## Mus musculus Pgghg, Protein-glucosylgalactosylhydroxylysine glucosidase [Q8BP56]

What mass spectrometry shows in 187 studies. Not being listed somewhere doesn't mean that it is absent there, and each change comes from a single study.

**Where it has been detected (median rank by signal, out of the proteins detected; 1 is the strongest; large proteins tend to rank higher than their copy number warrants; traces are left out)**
- small intestine — rank 1100 of 6900 (1 study)
- cerebrospinal fluid — rank 1100 of 1900 (3 studies, 180 to 1200)
- bone marrow inflammatory monocytes — rank 2000 of 6700 (1 study)
- muscle stem cells — rank 1900 of 5900 (2 studies, 1200 to 2600)
- sublingual gland — rank 1600 of 3900 (1 study)
- subcutaneous adipose tissue — rank 2100 of 6200 (2 studies, 1300 to 2900)
- nucleus pulposus — rank 1800 of 4300 (1 study)
- visceral adipose tissue — rank 2200 of 6300 (2 studies, 1400 to 2900)
- skin fibroblasts — rank 2200 of 5400 (1 study)
- podocytes — rank 2500 of 7400 (1 study)
- thoracic aorta — rank 2700 of 7900 (1 study)
- astrocytes — rank 2500 of 6800 (2 studies, 2200 to 2800)
- aorta — rank 2100 of 4600 (2 studies, 1600 to 2600)
- submandibular gland — rank 1900 of 3900 (1 study)
- cortical thymic epithelial cells — rank 1700 of 2900 (1 study)
- lung fibroblasts — rank 2700 of 7100 (1 study)
- glomeruli — rank 3200 of 9700 (1 study)
- hepatocytes — rank 2700 of 6600 (3 studies, 2100 to 4600)
- spinal cord neural stem cells — rank 2400 of 5400 (1 study)
- liver — rank 2500 of 5400 (59 studies, middle half 2100 to 3000)
- Paneth cells (Mus musculus with Salmonella enterica) — rank 2400 of 4600 (1 study)
- preosteoclasts — rank 2700 of 5600 (1 study)
- pancreatic islets — rank 3300 of 8400 (3 studies, 3200 to 3800)
- proximal colon — rank 2900 of 5900 (1 study)
- pancreatic epithelial cells — rank 2900 of 5400 (1 study)
- reprogrammed hepatocytes — rank 2400 of 3800 (1 study)
- gonadal adipose tissue — rank 3100 of 6400 (1 study)
- Paneth cells — rank 2600 of 4600 (1 study)
- tenocytes — rank 3100 of 6200 (1 study)
- subcutaneous white adipose tissue — rank 3100 of 6100 (3 studies, 2700 to 4100)
- distal colon — rank 3100 of 6000 (1 study)
- primary hepatocytes — rank 2800 of 4900 (2 studies, 2600 to 3100)
- T cells — rank 3500 of 7400 (1 study)
- spinal cord stem cell cultures — rank 2900 of 4900 (1 study)
- neuroblastoma tumor — rank 3700 of 8200 (2 studies, 2500 to 5000)
- epididymal white adipose tissue — rank 3400 of 6700 (2 studies, 3400 to 3500)
- kidney glomerulus — rank 3900 of 8800 (1 study)
- calvarial osteoblasts — rank 2900 of 4800 (1 study)
- alveolar type 2 cells — rank 2600 of 3700 (1 study)
- embryonic stem cells — rank 3700 of 7700 (2 studies, 3100 to 4300)
- immortalized bone marrow-derived macrophages — rank 3100 of 5100 (1 study)
- left atrium — rank 3200 of 5500 (1 study)
- brain — rank 4200 of 9400 (3 studies, 3600 to 7000)
- thymus — rank 3900 of 7900 (2 studies, 3100 to 4600)
- jejunum — rank 3800 of 7600 (2 studies, 2200 to 5500)
- hippocampus — rank 3600 of 6800 (1 study)
- lung neutrophils — rank 2900 of 4200 (1 study)
- gonadal white adipocytes — rank 3900 of 7600 (1 study)
- colon — rank 4000 of 8200 (4 studies, 2500 to 4700)
- cortex — rank 3700 of 6700 (1 study)
- right atrium — rank 3300 of 5500 (1 study)
- large intestine — rank 3900 of 7300 (1 study)
- retina — rank 3900 of 7500 (2 studies, 3600 to 4300)
- heart left ventricle — rank 3300 of 5100 (1 study)
- hepatoma cells — rank 4200 of 8600 (1 study)
- embryonic fibroblasts — rank 3900 of 7300 (6 studies, 3300 to 5000)
- sciatic nerve — rank 3900 of 7000 (3 studies, 3300 to 4200)
- CD8 T cells — rank 3800 of 6900 (3 studies, 2400 to 4200)
- lung — rank 3800 of 6800 (10 studies, middle half 2800 to 4200)
- CD4+ T cells — rank 3900 of 7100 (5 studies, 2900 to 4600)
- kidney — rank 3900 of 6800 (9 studies, middle half 3200 to 4200)
- ileum — rank 3700 of 6100 (1 study)
- activated CD4+ T cells — rank 3300 of 4800 (1 study)
- ovary — rank 4000 of 6900 (2 studies, 3800 to 4100)
- pancreas — rank 4100 of 7400 (2 studies)
- fibroblasts — rank 4300 of 7900 (1 study)
- adipose tissue — rank 3900 of 6500 (1 study)
- peritoneal macrophages — rank 4000 of 6800 (1 study)
- spleen — rank 4400 of 8300 (5 studies, 3600 to 4900)
- RAW264.7 cells — rank 3400 of 4900 (1 study)
- liver sinusoidal endothelial cells — rank 3900 of 6500 (1 study)
- stomach — rank 4300 of 7700 (3 studies, 2700 to 4900)
- bone marrow-derived macrophages — rank 4000 of 6500 (3 studies, 3500 to 4500)
- brain endothelial cells — rank 4300 of 7200 (1 study)
- forebrain — rank 4400 of 7600 (1 study)
- cerebellum — rank 3800 of 5500 (1 study)
- paw skin — rank 4300 of 6900 (2 studies, 3900 to 4600)
- Th17 cells — rank 4100 of 6000 (1 study)
- primary myoblasts — rank 4100 of 6000 (1 study)
- IMG microglial cells — rank 4600 of 7300 (1 study)
- brown adipose tissue — rank 4500 of 7000 (2 studies, 4100 to 4800)
- cerebral cortex — rank 4500 of 6800 (1 study)
- posterior presomitic mesoderm — rank 4800 of 7800 (1 study)
- cytotoxic T cells — rank 4500 of 6800 (3 studies, 4300 to 4600)
- kidney tubules — rank 4400 of 6600 (1 study)
- bone marrow — rank 4800 of 7600 (2 studies, 4000 to 5700)
- testis — rank 5100 of 8600 (3 studies, 3400 to 5600)
- Th2 cells — rank 4700 of 7200 (2 studies, 4400 to 4900)
- Hepa 1-6 cells — rank 5100 of 7800 (1 study)
- intestinal epithelial cells — rank 5000 of 7300 (1 study)
- spinal cord macrophages — rank 5300 of 8400 (1 study)
- microglia — rank 5400 of 8000 (2 studies, 4200 to 6500)
- anterior presomitic mesoderm — rank 5400 of 7800 (1 study)

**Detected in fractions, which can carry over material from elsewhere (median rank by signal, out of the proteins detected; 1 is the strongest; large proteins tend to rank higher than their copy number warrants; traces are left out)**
- neocortex, polysomes — rank 500 of 2000 (1 study)
- gonadal white adipocytes, culture medium — rank 1900 of 6900 (1 study)

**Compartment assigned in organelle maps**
- cytoplasm — liver

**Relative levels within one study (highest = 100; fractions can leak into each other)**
- liver 100, kidney 68, brain 44
- sciatic nerve 100, paw skin 69, dorsal root ganglion 37

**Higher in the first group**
- secreted proteins in concentrated culture supernatant of mouse 9091 pancreatic cancer cells | trametinib plus nintedanib (3 days) vs untreated | 4.5-fold (n=3)
- secreted proteins in concentrated culture supernatant of mouse 9091 pancreatic cancer cells | trametinib plus nintedanib (7 days) vs untreated | 8.1-fold (n=3)
- C2C12 mouse myoblast cells | Zbed6 knockout vs wild type | 1.8-fold
- mouse CD8 T cells activated and expanded in culture for 8 days | Dot1l knockout vs wild type | 2-fold (n=4)
- mouse EPP2 pancreatic cancer cells with doxycycline-induced Cas9 | 50 nM rapamycin (40 h) vs DMSO in Ctu1 knockout cells | 1.6-fold (n=5)
- mouse EPP2 pancreatic cancer cells with doxycycline-induced Cas9 | 50 nM rapamycin (40 h) vs DMSO in Elp3 knockout cells | 1.6-fold (n=5)
- inguinal white adipose tissue of adult male C57BL/6J mice | high-fat diet-induced obesity vs chow-fed control | 1.9-fold (n=5)
- liver of male C57BL/6 mice | NPLC0393 vs no NPLC0393, both with CCl4 | 1.3-fold (n=3)
- quiescent primary lung fibroblasts from mice, grown to confluence in culture | 450 mOsm/l medium vs 350 mOsm/l control, both at 37 °C | 1.5-fold (n=2)
- spleen of C57BL/6J mice | 4 weeks vs 1 week of age | 1.5-fold (n=10)

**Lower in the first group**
- primary B cells from mouse lymph nodes, activated in culture | LPS + IL-4 stimulation vs naive | quantified only in naive (n=3)
- primary B cells from mouse lymph nodes | activated vs naive | quantified only in Naive (n=3)
- B cells purified from lymph nodes of adult C57BL/6 mice | anti-CD40 (40 h) vs naive | 3.7-fold (n=3)
- B cells purified from lymph nodes of adult C57BL/6 mice | anti-IgM (40 h) vs naive | quantified only in naive (n=3)
- B cells purified from lymph nodes of adult C57BL/6 mice | anti-IgM + anti-CD40 (40 h) vs naive | quantified only in naive (n=3)
- B cells purified from lymph nodes of adult C57BL/6 mice | anti-IgM + anti-CD40 + IL-4 (40 h) vs naive | 19-fold (n=3)
- primary CD4+ T cells from mice transduced with an empty vector | CD3/CD28 activation for 24 h vs non-stimulated, empty vector | 1.6-fold (n=4)
- primary CD4+ T cells from mice transduced with an empty vector | CD3/CD28 activation for 48 h vs non-stimulated, empty vector | 1.9-fold (n=4)
- CD8+ T cells from wild-type mice | CD3/CD28 stimulation for 48 h vs not stimulated, Foxk1 knockout | 3.1-fold (n=4)
- in vitro activated cytotoxic T lymphocytes from mouse, maintained in IL-2 | Usp30 knockout vs wild type, both restimulated with anti-CD3 for 4.5 h plus cycloheximide | 1.5-fold (n=4)
- intestinal epithelial cells isolated from the colon of mice | wild-type Citrobacter rodentium infection vs uninfected | 1.4-fold (n=2)
- mitochondria isolated from liver of adult C3H/HeJ mice | DEN-induced tumor vs saline-treated liver | 3.8-fold (n=8)
- livers of adult female mice after 24 h fasting | hepatocyte Tsc1 knockout vs wild type | 1.3-fold (n=4)
- livers of adult female mice after 24 h fasting | hepatocyte Tsc1 knockout with RagA GTP vs wild type | 1.7-fold (n=4)
- liver of mice | liver-specific Lonp1 knockout vs wild type | 1.7-fold (n=3)
- cultured primary mouse mast cells | IL-4 and IL-33 vs untreated | 1.7-fold (n=4)

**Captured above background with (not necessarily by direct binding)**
- anti-HA pull-downs from immortalized mouse embryonic fibroblasts | LysoTag lysosome IP vs mock IP, wild-type VPS35 | 24-fold (n=6)
- anti-HA pull-downs from immortalized mouse embryonic fibroblasts | LysoTag lysosome IP vs mock IP, VPS35 D620N | 21-fold (n=6)
- lysosome immunoprecipitates from liver of adult mice | LysoTag (L+) lysosome IP vs control (L-) IP | 73-fold (n=3)

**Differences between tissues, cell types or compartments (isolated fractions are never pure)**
- Mus musculus | kidney vs brain | 1.5-fold higher (n=2)
- Mus musculus nuclear extract | kidney vs liver, ZT4 | 2.1-fold lower (n=3)
- Mus musculus nuclear extract | kidney vs liver, ZT7 | 2.6-fold lower (n=3)
- Mus musculus nuclear extract | kidney vs liver, ZT10 | 3.4-fold lower (n=3)
- heart tissue of mice | left atrium vs left ventricle | quantified only in left atrium (n=3)
- Mus musculus | liver vs brain | 2.3-fold higher (n=2)
- Mus musculus nuclear extract | lung vs liver, ZT7 | 3.1-fold lower (n=3)
- Mus musculus nuclear extract | lung vs liver, ZT10 | 5-fold lower (n=3)